## Protein OS-9 (Os9) in Mus musculus

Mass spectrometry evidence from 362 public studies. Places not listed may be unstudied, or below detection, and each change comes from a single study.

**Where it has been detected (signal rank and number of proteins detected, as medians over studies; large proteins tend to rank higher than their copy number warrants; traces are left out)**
lacrimal gland [rank 200 of 1500 (1 study)]
tear fluid [rank 200 of 1300 (2 studies, 180 to 210)]
colon epithelium (Mus musculus with Citrobacter rodentium) [rank 860 of 6300 (1 study)]
mini-oocytes [rank 880 of 6000 (1 study)]
pancreatic beta cells [rank 720 of 2700 (2 studies, 330 to 1100)]
Paneth cells (Mus musculus with Salmonella enterica) [rank 1000 of 4600 (1 study)]
oocytes [rank 940 of 3600 (4 studies, 760 to 2600)]
lung fibroblasts [rank 1300 of 7100 (1 study)]
intestinal crypt (Paneth cell-enriched) [rank 500 of 1000 (1 study)]
full-grown oocytes [rank 900 of 3200 (2 studies, 830 to 960)]
1-cell embryo [rank 820 of 2500 (1 study)]
pancreas [rank 1400 of 7000 (3 studies, 1200 to 2300)]
Paneth cells [rank 1200 of 4600 (1 study)]
late 1-cell embryo [rank 1300 of 5200 (2 studies, 1100 to 1400)]
pancreatic islets [rank 1500 of 7200 (4 studies, 730 to 3300)]
colon epithelial cells [rank 1500 of 6800 (3 studies, 1400 to 2200)]
MII oocytes [rank 1300 of 5200 (3 studies, 930 to 1500)]
Th17 cells [rank 1400 of 6000 (1 study)]
podocytes [rank 1500 of 5500 (2 studies, 1400 to 1600)]
forebrain excitatory neurons [rank 1400 of 4700 (1 study)]
cortical neurons (Mus musculus with West Nile virus) [rank 1400 of 4800 (1 study)]
gonadal adipose tissue [rank 1600 of 6400 (1 study)]
ML-1 cells [rank 1700 of 7000 (1 study)]
type II pneumocytes [rank 850 of 1600 (1 study)]
cultured hippocampal neurons [rank 1400 of 4400 (1 study)]
forebrain [rank 1900 of 7600 (1 study)]
late 2-cell embryo [rank 1600 of 5200 (2 studies, 1400 to 1900)]
mast cells [rank 1800 of 6600 (1 study)]
skin fibroblasts [rank 1700 of 5400 (1 study)]
bone marrow-derived macrophages [rank 1800 of 6100 (7 studies, 1300 to 2600)]
3T3-L1 adipocytes [rank 1200 of 3000 (1 study)]
macrophages [rank 1700 of 5500 (2 studies, 1500 to 1900)]
immortalized macrophages [rank 1600 of 4900 (1 study)]
submandibular gland [rank 1500 of 3900 (1 study)]
hepatoma cells [rank 2300 of 8600 (1 study)]
colon [rank 2200 of 8200 (4 studies, 820 to 3900)]
sublingual gland [rank 1600 of 3900 (1 study)]
liver-recruited macrophages [rank 1700 of 4600 (1 study)]
Purkinje cells [rank 1300 of 2600 (1 study)]
J774A.1 cells [rank 1900 of 5900 (1 study)]
2-cell embryo [rank 1200 of 2200 (1 study)]
metaphase II oocytes [rank 1000 of 1600 (1 study)]
round spermatids [rank 2000 of 6100 (2 studies, 1900 to 2000)]
blood basophils [rank 1600 of 3700 (1 study)]
B16 cells [rank 1900 of 5600 (1 study)]
hepatocytes [rank 2100 of 6600 (3 studies, 150 to 2600)]
small intestine epithelium [rank 1800 of 4900 (1 study)]
GT1-7 cells [rank 1600 of 3700 (1 study)]
gastric epithelial cells [rank 1800 of 4400 (1 study)]
pancreatic epithelial cells [rank 2000 of 5400 (1 study)]
large intestine [rank 2300 of 7300 (1 study)]
RAW264.7 cells [rank 1900 of 4900 (3 studies, 380 to 3200)]
hematopoietic progenitor cells [rank 2200 of 6600 (1 study)]
intestine [rank 2400 of 7600 (3 studies, 2200 to 2600)]
heart left ventricle [rank 2000 of 5100 (1 study)]
cardiac endothelial cells [rank 1300 of 2100 (1 study)]
peritoneal macrophages [rank 2300 of 6800 (1 study)]
pancreatic cancer cells [rank 2400 of 7100 (1 study)]
glomeruli [rank 2800 of 9700 (1 study)]
immortalized bone marrow-derived macrophages [rank 2000 of 5100 (3 studies, 1500 to 2300)]
B16-F10 cells [rank 2500 of 7400 (1 study)]
embryonic cerebral cortex [rank 2300 of 6200 (2 studies, 1800 to 2700)]
Neuro-2a cells [rank 2400 of 6900 (3 studies, 1600 to 3200)]
4-cell embryo [rank 1700 of 3600 (2 studies, 1400 to 2100)]
MIN6 cells [rank 2600 of 8300 (1 study)]
peritoneal mast cells [rank 2000 of 4700 (1 study)]
primary neurons [rank 2900 of 9200 (1 study)]
small intestine [rank 2400 of 6000 (2 studies, 1100 to 3600)]
BMA3.1A7 cells [rank 2300 of 5500 (1 study)]
lung tumor [rank 2300 of 5500 (1 study)]
muscle [rank 1800 of 3500 (1 study)]
AML cells [rank 2300 of 5600 (1 study)]
liver [rank 2300 of 5200 (65 studies, middle half 1700 to 2900)]
intestinal crypts [rank 2000 of 3800 (2 studies, 1600 to 2300)]
testis [rank 2500 of 5900 (7 studies, 1800 to 3300)]
cultured microglia [rank 2700 of 7000 (1 study)]
splenic red pulp macrophages [rank 2600 of 6400 (1 study)]
gonadal white adipocytes [rank 2800 of 7600 (1 study)]
cortical neurons [rank 2500 of 6000 (5 studies, 1500 to 2600)]
KPK cells [rank 2000 of 3700 (1 study)]
KP-1 cells [rank 2000 of 3600 (1 study)]
peritoneal exudate cells [rank 2300 of 4700 (1 study)]
Th2 cells [rank 2800 of 7200 (2 studies)]
embryo head [rank 2900 of 7400 (1 study)]
mammary xenograft tumor (Homo sapiens with Mus musculus) [rank 3000 of 8100 (1 study)]
E0771 cells [rank 2600 of 6000 (1 study)]
fibroblasts [rank 2700 of 6400 (2 studies, 2200 to 3300)]
activated CD4+ T cells [rank 2300 of 4600 (2 studies, 2200 to 2500)]
blood progenitor cells [rank 3100 of 8300 (1 study)]
MutuDC cells [rank 2800 of 6400 (1 study)]
cytotoxic T cells [rank 2900 of 6700 (4 studies, 2500 to 3200)]
mIMCD-3 cells [rank 2500 of 5100 (2 studies, 1700 to 3300)]
activated B cells [rank 3100 of 7800 (2 studies, 2700 to 3600)]
epididymal white adipose tissue [rank 2800 of 6200 (3 studies, 2300 to 3500)]
B cells [rank 3000 of 7000 (2 studies, 1700 to 4300)]
striatum [rank 3100 of 7700 (2 studies, 2700 to 3600)]
posterior presomitic mesoderm [rank 3100 of 7400 (1 study)]
dorsal root ganglion [rank 3200 of 7900 (3 studies, 1500 to 3700)]
BV-2 cells [rank 2800 of 6200 (3 studies, 2300 to 4100)]
osteoclasts [rank 2100 of 3400 (1 study)]
lymph node T cells [rank 3000 of 7000 (1 study)]
nucleus pulposus [rank 2400 of 4300 (1 study)]
LLC cells [rank 2700 of 5500 (1 study)]
bone marrow neutrophils [rank 2300 of 4100 (2 studies, 1800 to 2900)]
granulosa cells [rank 2100 of 3200 (1 study)]
spermatocytes [rank 3000 of 7000 (1 study)]
spinal cord macrophages [rank 3300 of 8400 (1 study)]
glomerular endothelial cells [rank 2300 of 4000 (1 study)]
NIH-3T3 cells [rank 2800 of 5700 (5 studies, 2600 to 3700)]
sperm [rank 2500 of 4600 (2 studies, 2000 to 3000)]
alveolar type 2 cells [rank 2300 of 3700 (1 study)]
embryonic stem cells [rank 3100 of 6800 (5 studies, 2300 to 4800)]
intestinal organoids [rank 2500 of 4600 (1 study)]
γδT17 cells [rank 2900 of 6100 (1 study)]
bone marrow monocytes [rank 2400 of 4100 (1 study)]
heart [rank 2500 of 4600 (3 studies, 2300 to 3100)]
mesangial cells [rank 2200 of 3500 (1 study)]
intestinal epithelial cells [rank 3300 of 7300 (1 study)]
IMG microglial cells [rank 3400 of 7700 (2 studies, 2700 to 4100)]
bEnd.3 cells [rank 2900 of 5600 (1 study)]
somites [rank 3400 of 7500 (1 study)]
pericytes [rank 2800 of 5000 (1 study)]
anterior presomitic mesoderm [rank 3400 of 7500 (1 study)]
ileum [rank 3100 of 6100 (1 study)]
Y1 cells [rank 2300 of 3400 (1 study)]
NSC-34 cells [rank 3100 of 6300 (1 study)]
bone marrow inflammatory monocytes [rank 3200 of 6700 (1 study)]
activated splenocytes [rank 2800 of 5000 (1 study)]
Ba/F3 cells [rank 2900 of 5300 (2 studies, 2100 to 3700)]
glomerulus [rank 3200 of 6300 (3 studies, 2400 to 3400)]
paw skin [rank 3300 of 6900 (2 studies, 3300 to 3400)]
cortex [rank 3300 of 6700 (1 study)]
embryonic fibroblasts [rank 3300 of 6700 (15 studies, middle half 2900 to 3900)]
retina [rank 3300 of 6700 (4 studies, 2300 to 3700)]
preosteoclasts [rank 3000 of 5600 (1 study)]
hippocampus [rank 3200 of 6000 (9 studies, middle half 2900 to 3400)]
Hoxb8 progenitor cells [rank 2800 of 4800 (1 study)]
induced regulatory T cells [rank 2500 of 3800 (1 study)]
N9 microglia [rank 3300 of 6300 (1 study)]
calvarial osteoblasts [rank 2900 of 4800 (1 study)]
brain [rank 3500 of 6900 (11 studies, middle half 3200 to 4000)]
reprogrammed hepatocytes [rank 2600 of 3800 (1 study)]
Hepa 1-6 cells [rank 3700 of 7800 (1 study)]
spleen B cells [rank 3200 of 5900 (2 studies, 2900 to 3600)]
lung [rank 3400 of 6500 (10 studies, middle half 3000 to 4100)]
ovary [rank 3500 of 6900 (2 studies, 3400 to 3600)]
T cells [rank 3500 of 6800 (2 studies, 3300 to 3700)]
MEF cells [rank 3100 of 5100 (1 study)]
thalamus [rank 4000 of 8800 (1 study)]
T-cell blasts [rank 2800 of 4100 (1 study)]
microglia [rank 3500 of 6700 (6 studies, 2700 to 4000)]
spleen [rank 3800 of 7500 (9 studies, middle half 3300 to 4700)]
CD8+ T cells [rank 3600 of 6900 (8 studies, middle half 3500 to 4000)]
tenocytes [rank 3500 of 6200 (1 study)]
kidney tubules [rank 3400 of 6100 (2 studies, 3000 to 3800)]
lineage-negative bone marrow cells [rank 2800 of 4000 (1 study)]
femur [rank 3500 of 6200 (1 study)]
hippocampal neurons [rank 4000 of 8000 (1 study)]
cardiac outflow tract [rank 3600 of 6200 (1 study)]
kidney [rank 3700 of 6700 (10 studies, middle half 2600 to 4200)]
visceral adipose tissue [rank 3600 of 6300 (2 studies, 2500 to 4700)]
prefrontal cortex [rank 3600 of 6300 (2 studies, 2900 to 4400)]
CD4+ T cells [rank 3900 of 7100 (5 studies, 2900 to 4400)]
pluripotent stem cells [rank 3900 of 7000 (1 study)]
primary myoblasts [rank 3300 of 5000 (2 studies, 2400 to 4100)]
cerebral cortex [rank 3800 of 6700 (4 studies, 2600 to 4700)]
cerebellum [rank 3900 of 6800 (2 studies, 2800 to 4900)]
cortical astrocytes [rank 3900 of 6500 (1 study)]
brain endothelial cells [rank 3800 of 6400 (2 studies, 3500 to 4200)]
proximal colon [rank 3700 of 5900 (1 study)]
spermatogonia [rank 4100 of 7300 (1 study)]
liver sinusoidal endothelial cells [rank 3900 of 6500 (1 study)]
neocortex [rank 3500 of 5100 (1 study)]
forearm bone [rank 3900 of 6400 (1 study)]
spinal cord [rank 3600 of 5300 (2 studies, 2200 to 4900)]
pelvis [rank 3900 of 6100 (1 study)]
bone marrow [rank 4400 of 7600 (2 studies, 3400 to 5400)]
spinal cord stem cell cultures [rank 4400 of 7700 (1 study)]
blood myeloid cells [rank 3900 of 6000 (1 study)]
subcutaneous white adipose tissue [rank 4000 of 6100 (3 studies, 1800 to 4400)]
brown adipose tissue [rank 4200 of 6600 (2 studies, 3000 to 5400)]
C2C12 cells [rank 4400 of 7200 (1 study)]
hypothalamus [rank 4400 of 7100 (2 studies, 4200 to 4600)]
muscle stem cells [rank 4300 of 6900 (1 study)]
neural progenitor cells [rank 4200 of 6300 (1 study)]
astrocytes [rank 4400 of 6800 (2 studies, 4000 to 4700)]
skeletal muscle [rank 4600 of 7500 (2 studies, 4400 to 4800)]
stomach [rank 4700 of 7700 (3 studies, 2600 to 5000)]
kidney glomerulus [rank 5000 of 8800 (1 study)]
distal colon [rank 4200 of 6000 (1 study)]
MH22a cells [rank 4300 of 6300 (1 study)]
thymus [rank 4900 of 7900 (2 studies, 4800 to 5100)]
subcutaneous adipose tissue [rank 5300 of 8700 (1 study)]
thoracic aorta [rank 5200 of 7900 (1 study)]

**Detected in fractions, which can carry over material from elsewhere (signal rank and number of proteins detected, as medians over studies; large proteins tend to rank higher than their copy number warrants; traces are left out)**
T-cell blasts, exosomes [rank 420 of 3100 (1 study)]
intestine, integral membranes [rank 510 of 1900 (1 study)]
bone marrow-derived dendritic cells, phagosomes [rank 620 of 2300 (1 study)]
bone marrow, membranes [rank 1500 of 8500 (1 study)]
T-cell blasts, T-cell immunological synaptosomes [rank 960 of 3300 (1 study)]
brown adipose tissue, mitochondria [rank 1200 of 4300 (1 study)]
liver, nuclear extract [rank 1700 of 6500 (1 study)]
liver, cytoplasm [rank 1900 of 6600 (1 study)]

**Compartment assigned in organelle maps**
endoplasmic reticulum [cortical neurons, primary neurons]
endoplasmic reticulum and golgi apparatus [E14TG2a cells]

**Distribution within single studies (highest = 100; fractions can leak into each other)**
podocytes 100, glomerular endothelial cells 47, mesangial cells 41
late 1-cell embryo 100, MII oocytes 99, late 2-cell embryo 67, 4-cell embryo 59, down to morula 14
BV-2 cells 100, cultured microglia 95, microglia 37
liver 100, kidney 59, brain 46
liver 100, small intestine 60, kidney 57, gonadal adipose tissue 45, down to spleen 13
dorsal root ganglion 100, paw skin 96, dorsal spinal cord 26, sciatic nerve 20
fractions of neural stem cells: nucleus 100, whole 75, cytosol 19
fractions of 4T1 cells: 2800 g pellet 100, motile vesicles 89, blebbisomes 39, large extracellular vesicles 33, down to small extracellular vesicles 4

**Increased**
low-quality vs standard-quality feeder layer, medium at 16 h [conditioned medium of lethally irradiated mouse 3T3-J2 fibroblast feeder cells]: 1.9x (n=3)
LPS + IL-4 stimulation vs naive [primary B cells from mouse lymph nodes, activated in culture]: 7.7x (n=3)
activated vs naive [primary B cells from mouse lymph nodes]: 3.1x (n=3)
LPS and IL-4 (24 h) vs naive [CD19+ B cells sorted from lymph nodes of adult C57BL/6 mice]: 2.5x (n=3)
TLR9 ligand added vs none, in wild-type B cells stimulated with anti-IgM and anti-CD40 [splenic CD23+ B cells from mice, purified and stimulated in vitro]: 1.5x (n=4)
TLR9 ligand added vs none, in Rock1 knockout B cells stimulated with anti-IgM and anti-CD40 [splenic CD23+ B cells from mice, purified and stimulated in vitro]: 1.5x (n=4)
anti-CD40 (40 h) vs naive [B cells purified from lymph nodes of adult C57BL/6 mice]: 1.6x (n=3)
anti-CD40 + IL-4 (40 h) vs naive [B cells purified from lymph nodes of adult C57BL/6 mice]: 2.7x (n=3)
anti-IgM (40 h) vs naive [B cells purified from lymph nodes of adult C57BL/6 mice]: 2.6x (n=3)
anti-IgM + anti-CD40 (40 h) vs naive [B cells purified from lymph nodes of adult C57BL/6 mice]: 2.4x (n=3); this study has 2 more such comparisons
Compound 27 Elovl1 inhibitor (5 days) vs vehicle [cytoplasmic fraction of bone marrow cells from INR leukemic mice co-cultured with bone marrow endothelial cells]: 1.7x (n=3)
Acly shRNA knockdown vs control [mouse C3H10T1/2 cells]: 2.2x (n=3)
CD3/CD28 activation for 48 h vs non-stimulated, empty vector [primary CD4+ T cells from mice transduced with an empty vector]: 1.7x (n=4)
CD3/CD28 stimulation for 48 h vs not stimulated, Foxk1 knockout [CD8+ T cells from wild-type mice]: 2.1x (n=4)
wild-type C. rodentium-attached cells (6 dpi) vs uninfected [EpCAM+ colonic epithelial cells sorted from distal colon of C57BL/6 mice]: 1.8x (n=3)
CRM12 C. rodentium-attached cells (6 dpi) vs uninfected [EpCAM+ colonic epithelial cells sorted from distal colon of C57BL/6 mice]: 1.8x (n=3)
wild-type Citrobacter rodentium infection vs uninfected [intestinal epithelial cells isolated from the colon of mice]: 1.5x (n=2)
differentiated enterocyte-like state (Wnt inhibition with IWP-2) vs crypt-like state (Wnt stimulation with CHIR99021) [mini-gut organoids grown from mouse Lgr5+ intestinal stem cells in Matrigel]: 1.7x (n=3)
differentiated (Wnt inhibition, IWP-2) vs crypt-like (Wnt stimulation, CHIR99021) [mini-gut organoids grown in Matrigel from mouse Lgr5+ intestinal stem cells]: 1.7x (n=3)
Slc33a1 knockout with empty vector vs Slc33a1 cDNA add-back [Slc33a1 knockout KPK mouse lung cancer cells]: 1.6x (n=3)
SEKI melanoma xenograft cachexia vs tumour-free controls, males [liver of BALB/c nude mice]: 1.4x (n=2)
hepatocyte Tsc1 knockout with RagA GTP vs wild type [livers of adult female mice after 24 h fasting]: 1.4x (n=4)
C26 tumour-bearing cachexia vs PBS control, both vehicle-treated [liver of adult male CD2F1 mice]: 1.5x (n=4)
APP NL-G-F knock-in vs wild type, 12 months old [CD11b-positive microglia isolated from cerebrum of mice]: 1.5x (n=3)
postnatal day 5 vs day 2 [oocytes isolated from mouse ovaries]: 1.8x (n=6)
postnatal day 15 vs day 10 [oocytes isolated from mouse ovaries]: 2.9x (n=6)
LPS vs untreated, in ROSA control knockout cells [RAW264.7-Dox-Cas9 mouse macrophage cells with Cas9 induced by doxycycline]: 1.5x (n=3)
Pkp2 conditional knockout vs control [right ventricle of mice]: 1.3x (n=5)

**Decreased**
8-cell embryo vs 4-cell embryo [mouse oocytes and preimplantation embryos]: 1.9x (n=3)
trametinib plus nintedanib (3 days) vs untreated [secreted proteins in concentrated culture supernatant of mouse 9091 pancreatic cancer cells]: 8.6x (n=3)
trametinib plus nintedanib (7 days) vs untreated [secreted proteins in concentrated culture supernatant of mouse 9091 pancreatic cancer cells]: 11x (n=3)
Eif4a1 knockout vs wild type [splenic B cells from Cd23-cre mice activated for 24 h on CD40L-expressing feeder cells with IL-4]: 1.5x (n=3)
rapamycin vs no rapamycin, both with anti-IgM + anti-CD40 + IL-4 [primary B cells from mouse lymph nodes, activated in culture]: 1.7x (n=3)
4 weeks vs 1 week of age [brain of C57BL/6J mice]: 1.9x (n=9)
200 nM halofuginone (5 h) vs untreated, in eIF2α S/S cells [mouse embryonic fibroblasts with wild-type eIF2α (S/S)]: 1.3x (n=2)
48 h of epiblast-like cell induction vs untreated [mouse embryonic stem cells (E14TG2a) differentiated towards epiblast-like cells]: 2.2x (n=4)
Pam3CSK4 priming then transfected Kdo2-lipid A vs untreated [immortalized bone-marrow-derived macrophages from mice]: 1.5x (n=3)
low arginine vs normal arginine medium, both with DMSO [mouse MBEC4 brain microvascular endothelial cells]: 1.7x (n=3)
Ndufs4 knockout vs non-targeting control [allograft tumors of mouse melanoma cells grown in C57BL/6 mice]: 1.6x (n=4)
morula vs 8-cell embryo [mouse oocytes and preimplantation embryos]: 2.2x (n=3)
valinomycin with oleic acid vs valinomycin alone [mouse NIH-3T3 fibroblasts]: 2.6x (n=3)
cerulein-induced acute pancreatitis vs sham [pancreas of mice]: 1.7x (n=6)
BB94 vs DMSO [conditioned medium of cultured pancreatic cancer cells derived from KPCP mouse tumors]: 1.8x (n=3)
24 h 2D culture of primary hepatocytes vs whole liver [primary hepatocytes isolated from liver of adult male C57BL/6NTac mice and 2D-cultured vs liver of adult male C57BL/6NTac mice]: 12x (n=8)
corneal abrasion (18 h) vs basal, in Pax6+/+ mice [tears of adult female mice]: 1.6x (n=5)
female vs male, in young mice [tear fluid of C57BL/6 mice]: 3.3x (n=9)

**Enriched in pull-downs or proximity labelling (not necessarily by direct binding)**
Twinkle-K320E-APEX2 vs empty vector [APEX2 proximity-labelling streptavidin pull-downs from mouse C2C12 myoblasts]: quantified only in K320E-APEX2 (n=3)
biotin added vs no biotin, after yeast cell uptake [streptavidin pull-downs from mouse MuTuDC dendritic cells expressing TurboID-IRAP]: quantified only in with biotin (n=4)

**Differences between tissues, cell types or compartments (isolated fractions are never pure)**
MoVes vs small EVs [extracellular vesicles from mouse 4T1 breast cancer cells]: 25x higher (n=3)
MoVes vs large EVs [extracellular vesicles from mouse 4T1 breast cancer cells]: 2.3x higher (n=3)
GFP-positive interneurons vs GFP-negative cells, both sham [Mus musculus]: 1.8x higher (n=6)
distal vs proximal colon epithelium [Mus musculus]: 1.7x lower (n=4)
dorsal spinal cord vs dorsal root ganglia [Mus musculus]: 3.9x lower (n=6)
kidney vs liver, ZT4 [Mus musculus nuclear extract]: 1.6x lower (n=3)
kidney vs liver, ZT10 [Mus musculus nuclear extract]: 2.2x lower (n=3)
liver vs brain [Mus musculus]: 2.2x higher (n=2)
lung vs liver [Mus musculus membranes]: 3.7x higher (n=3)
nucleus vs cytosol [mouse neural stem cells]: 4.5x higher (n=4)
podocytes vs endothelial cells [Mus musculus]: 2.1x higher (n=5)
TIS vs parental cell lysate [Mus musculus T-cell blasts]: 13x higher (n=3)
exosomes vs parental cell lysate [Mus musculus T-cell blasts]: 87x higher (n=3)
TIS vs parental cell lysate [Mus musculus T-cell blasts]: 18x higher (n=3)
exosomes vs parental cell lysate [Mus musculus T-cell blasts]: 19x higher (n=3)